# Lipids of mouse dorsal root ganglia on a control low-fat diet at 16 weeks (negative-ion lipidomics)

Dorsal root ganglia, which hold the cell bodies of sensory neurons, were taken from male C57BL/6 mice fed a 10% fat control diet from 5 weeks of age and harvested at 16 weeks. These mice were the lean reference in a study of diet-induced and diabetic peripheral neuropathy. Lipids were extracted and measured by reversed-phase liquid chromatography with negative-ion mass spectrometry.

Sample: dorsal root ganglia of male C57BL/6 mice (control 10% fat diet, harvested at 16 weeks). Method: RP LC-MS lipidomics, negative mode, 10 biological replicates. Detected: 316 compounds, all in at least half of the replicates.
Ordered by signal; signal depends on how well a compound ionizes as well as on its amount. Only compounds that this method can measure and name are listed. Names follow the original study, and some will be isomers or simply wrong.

| Rank | Compound |
| --- | --- |
| 1 | PE P-36:2 |
| 2 | FA 16:0 |
| 3 | FA 18:0 |
| 4 | FA 18:1 |
| 5 | Arachidonic acid |
| 6 | PS 36:2 |
| 7 | PE P-36:1 |
| 8 | PE P-34:1 |
| 9 | FA 18:2 |
| 10 | PS 38:4 |
| 11 | PI 38:4 |
| 12 | PE P-38:4 |
| 13 | PE 36:1 |
| 14 | PE 38:6 |
| 15 | PE 36:2 |
| 16 | PE 42:1 |
| 17 | PC 36:1 |
| 18 | PC 42:1 |
| 19 | PE P-40:4 |
| 20 | PE P-38:6 |
| 21 | PE P-36:4 |
| 22 | FA 20:1 |
| 23 | PG 36:2 |
| 24 | PE P-38:5 |
| 25 | PE 40:6 |
| 26 | PE 38:4 |
| 27 | PE P-40:6 |
| 28 | PE 34:1 |
| 29 | PE P-36:3 |
| 30 | FA 24:0 |
| 31 | PS 38:3 |
| 32 | FA 22:0 |
| 33 | PC 32:2 |
| 34 | PE P-34:2 |
| 35 | PE P-40:5 |
| 36 | PE P-38:1 |
| 37 | PC 42:2 |
| 38 | FA 20:2 |
| 39 | PC 36:4 |
| 40 | FA 20:0 |
| 41 | PS 40:1 |
| 42 | PC 32:0 |
| 43 | PE 36:4 |
| 44 | PS 40:6 |
| 45 | LPE 18:1 |
| 46 | PC 30:0 |
| 47 | PC 40:1 |
| 48 | PE 38:5 |
| 49 | PC 41:1 |
| 50 | PI 38:3 |
| 51 | PS 34:1 |
| 52 | PE P-38:3 |
| 53 | PS 40:5 |
| 54 | PS 35:1 |
| 55 | PC 44:2 |
| 56 | PG 34:1 |
| 57 | PC 38:6 |
| 58 | PS 34:0 |
| 59 | FA 24:1 |
| 60 | PG 38:4 |
| 61 | PC 32:1 |
| 62 | PS 42:2 |
| 63 | PC 40:9 |
| 64 | PE P-38:2 |
| 65 | PC 36:2 |
| 66 | PC 34:2 |
| 67 | PI 36:2 |
| 68 | PE 36:3 |
| 69 | PE 40:8 |
| 70 | PE 38:2 |
| 71 | PC 36:6 |
| 72 | PG 44:12 |
| 73 | PC 38:7 |
| 74 | PE 40:5 |
| 75 | PE 33:1 |
| 76 | PA 36:1 |
| 77 | PE 40:4 |
| 78 | PE 40:7 |
| 79 | PS 38:5 |
| 80 | FA 22:1 |
| 81 | PE 40:1 |
| 82 | PE 42:9 |
| 83 | PS 40:2 |
| 84 | PC 38:1 |
| 85 | PE 38:3 |
| 86 | CL 74:7 |
| 87 | CL 78:3 |
| 88 | PE P-32:1 |
| 89 | PC 36:5 |
| 90 | PC 38:4 |
| 91 | PG 36:0 |
| 92 | PC 36:3 |
| 93 | PE P-36:0 |
| 94 | PE P-40:1 |
| 95 | PE 38:1 |
| 96 | PC 40:8 |
| 97 | FA 22:3 |
| 98 | PC 38:5 |
| 99 | PC 38:2 |
| 100 | PS 38:2 |
| 101 | PI 40:6 |
| 102 | PS 38:1 |
| 103 | PE P-34:0 |
| 104 | PI 40:5 |
| 105 | PE P-42:4 |
| 106 | PS 40:4 |
| 107 | PI 36:4 |
| 108 | PE 34:2 |
| 109 | LPE 18:0 |
| 110 | PA 38:3 |
| 111 | PE P-42:5 |
| 112 | PE 42:10 |
| 113 | PE 42:2 |
| 114 | PC 44:1 |
| 115 | PS 36:3 |
| 116 | PC 36:0 |
| 117 | PE 36:5 |
| 118 | PE P-42:6 |
| 119 | PI 38:5 |
| 120 | LPE 22:6 |
| 121 | PE 40:2 |
| 122 | PC 38:3 |
| 123 | PC 33:1 |
| 124 | PG 40:7 |
| 125 | PC 37:1 |
| 126 | PE 34:3 |
| 127 | PC 43:1 |
| 128 | PC 40:2 |
| 129 | PC 39:1 |
| 130 | PC 35:1 |
| 131 | PS 44:10 |
| 132 | CL 74:9 |
| 133 | PS 42:7 |
| 134 | PC 40:5 |
| 135 | PA 40:5 |
| 136 | PC 40:6 |
| 137 | FA 22:2 |
| 138 | LPE 16:0 |
| 139 | PE 32:1 |
| 140 | PS 40:7 |
| 141 | PC 31:0 |
| 142 | PC 29:0 |
| 143 | PC 37:6 |
| 144 | PE 35:2 |
| 145 | PE 42:7 |
| 146 | Cer 18:1;O2/24:1 |
| 147 | PI 38:6 |
| 148 | PA 36:2 |
| 149 | CL 70:5 |
| 150 | PA 38:4 |
| 151 | PC 40:7 |
| 152 | PI 37:4 |
| 153 | PC 42:10 |
| 154 | PC 33:0 |
| 155 | FA 24:2 |
| 156 | LPE 20:4 |
| 157 | PA 34:1 |
| 158 | PE 41:1 |
| 159 | PC 44:4 |
| 160 | PE 38:7 |
| 161 | PC 34:3 |
| 162 | PE 44:12 |
| 163 | PS 42:8 |
| 164 | PE 40:3 |
| 165 | PE 35:1 |
| 166 | PE 42:8 |
| 167 | PG 32:0 |
| 168 | CL 66:1 |
| 169 | PC 40:4 |
| 170 | PC 44:3 |
| 171 | PG 44:9 |
| 172 | PA 40:6 |
| 173 | PE 44:1 |
| 174 | PE P-32:0 |
| 175 | Cer 18:1;O2/18:0 |
| 176 | PG 34:2 |
| 177 | LPE 22:4 |
| 178 | PG 38:3 |
| 179 | PE 33:2 |
| 180 | PI 36:1 |
| 181 | PG 36:4 |
| 182 | PC 40:0 |
| 183 | PA 38:1 |
| 184 | PG 40:6 |
| 185 | PE P-34:3 |
| 186 | PG 38:5 |
| 187 | PI 34:2 |
| 188 | PS 42:4 |
| 189 | PC 30:1 |
| 190 | PG 40:8 |
| 191 | PI 36:3 |
| 192 | PG 33:0 |
| 193 | PE 37:5 |
| 194 | PC 42:3 |
| 195 | Cer 18:1;O2/20:0 |
| 196 | PE 37:4 |
| 197 | PA 40:3 |
| 198 | PE 35:3 |
| 199 | PE P-33:1 |
| 200 | PG 44:10 |
| 201 | PG 44:11 |
| 202 | PC 40:3 |
| 203 | PE 43:1 |
| 204 | Cer 18:1;O2/16:0 |
| 205 | PG 40:5 |
| 206 | CL 74:3 |
| 207 | PC 35:2 |
| 208 | FA 24:3 |
| 209 | PE P-36:5 |
| 210 | PG 38:2 |
| 211 | PC 44:5 |
| 212 | PE 44:2 |
| 213 | PG 42:10 |
| 214 | PE 35:4 |
| 215 | PC 42:4 |
| 216 | Cer 18:1;O2/22:0 |
| 217 | PS 36:4 |
| 218 | CL 72:3 |
| 219 | PC 35:4 |
| 220 | PG 38:6 |
| 221 | PC 28:0 |
| 222 | LPE 22:5 |
| 223 | CL 70:1 |
| 224 | PS 34:2 |
| 225 | PE P-42:1 |
| 226 | PG 36:3 |
| 227 | PS 35:2 |
| 228 | LPE 20:1 |
| 229 | PC 33:2 |
| 230 | PC 41:6 |
| 231 | PC 37:2 |
| 232 | PE 32:0 |
| 233 | CL 72:5 |
| 234 | Cer 18:1;O2/24:0 |
| 235 | PA 34:2 |
| 236 | PC 39:6 |
| 237 | PC 34:4 |
| 238 | PE 32:2 |
| 239 | PC 37:4 |
| 240 | PE 44:4 |
| 241 | PC 43:2 |
| 242 | PG 42:9 |
| 243 | PC 42:9 |
| 244 | PE 39:4 |
| 245 | CL 72:6 |
| 246 | LPE 18:2 |
| 247 | PE P-38:0 |
| 248 | PC 42:5 |
| 249 | PS 36:1 |
| 250 | PG 42:7 |
| 251 | PE 44:3 |
| 252 | PE 37:2 |
| 253 | PE 37:1 |
| 254 | PS 38:6 |
| 255 | PE 30:0 |
| 256 | PG 42:8 |
| 257 | PA 42:1 |
| 258 | PC 39:7 |
| 259 | PE 42:4 |
| 260 | PC 42:6 |
| 261 | PC 39:4 |
| 262 | LPE 17:0 |
| 263 | PA 36:4 |
| 264 | LPE 22:1 |
| 265 | LPE 24:0 |
| 266 | PC 46:4 |
| 267 | PS 37:4 |
| 268 | PE 39:1 |
| 269 | LPE 20:0 |
| 270 | PC 42:7 |
| 271 | PE P-33:0 |
| 272 | PE 34:4 |
| 273 | PC 44:12 |
| 274 | PS 44:12 |
| 275 | LPE 16:1 |
| 276 | PA 32:1 |
| 277 | LPE 20:3 |
| 278 | PC 42:8 |
| 279 | PC 35:3 |
| 280 | PC 34:1 |
| 281 | CL 66:3 |
| 282 | PS 44:11 |
| 283 | PE 46:4 |
| 284 | PC 39:3 |
| 285 | PA 32:0 |
| 286 | PG 32:1 |
| 287 | CL 68:2 |
| 288 | PE P-44:4 |
| 289 | PE 33:0 |
| 290 | LPE 24:1 |
| 291 | PC 32:3 |
| 292 | PS 40:8 |
| 293 | PE 36:0 |
| 294 | LPE 22:0 |
| 295 | LPE 24:4 |
| 296 | LPE 20:2 |
| 297 | PS 42:1 |
| 298 | PA 38:6 |
| 299 | PE P-30:0 |
| 300 | PC 37:3 |
| 301 | PE 35:0 |
| 302 | PC 46:6 |
| 303 | LPE 26:0 |
| 304 | PG 38:7 |
| 305 | PI 40:8 |
| 306 | CerP 34:1 |
| 307 | LPE 17:1 |
| 308 | PS 42:10 |
| 309 | PC 45:4 |
| 310 | PC 44:10 |
| 311 | PG 34:3 |
| 312 | PC 34:5 |
| 313 | CL 76:12 |
| 314 | LPE 18:3 |
| 315 | LPE 20:5 |
| 316 | PC 46:1 |

Free palmitic, stearic and oleic acids come next, and the other PE P species are much smaller. Free fatty acids can rise after death during tissue handling, so their levels may partly reflect post-mortem lipolysis.